## Oog3 (Oogenesin-3) in Mus musculus

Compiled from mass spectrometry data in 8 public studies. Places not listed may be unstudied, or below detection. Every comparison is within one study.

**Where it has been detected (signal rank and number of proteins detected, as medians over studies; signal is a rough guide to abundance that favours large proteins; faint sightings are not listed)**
2-cell embryo  no. 860 of 2200 (1 study)
oocytes  no. 1400 of 3800 (2 studies, 210 to 2600)
1-cell embryo  no. 1100 of 2000 (2 studies, 1000 to 1200)
late 1-cell embryo  no. 2100 of 5200 (2 studies, 2000 to 2300)
MII oocytes  no. 2200 of 5200 (3 studies, 1200 to 2500)
late 2-cell embryo  no. 2400 of 5200 (2 studies, 1800 to 3000)
full-grown oocytes  no. 2000 of 3800 (2 studies, 2000 to 2100)
4-cell embryo  no. 2300 of 3600 (2 studies, 1400 to 3100)

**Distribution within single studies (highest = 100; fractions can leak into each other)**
late 2-cell embryo 100, late 1-cell embryo 67, blastocyst 52, MII oocytes 50, down to 8-cell embryo 11

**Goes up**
postnatal day 21 vs day 15 [oocytes isolated from mouse ovaries]: 2x (n=6)

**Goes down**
8-cell embryo vs 4-cell embryo [mouse oocytes and preimplantation embryos]: 3x (n=3)
cycloheximide (9 h) vs untreated (9 h) [cultured early preimplantation embryos of mice]: 2.3x (n=2)
4F mini-oocytes (day 21) vs in vivo fully grown oocytes [oocyte-like cells (mini-oocytes) induced in culture from mouse embryonic stem cells vs fully grown oocytes collected from ovaries of mice]: 13x (n=3)
8F mini-oocytes (day 21) vs in vivo fully grown oocytes [oocyte-like cells (mini-oocytes) induced in culture from mouse embryonic stem cells vs fully grown oocytes collected from ovaries of mice]: 7.8x (n=3)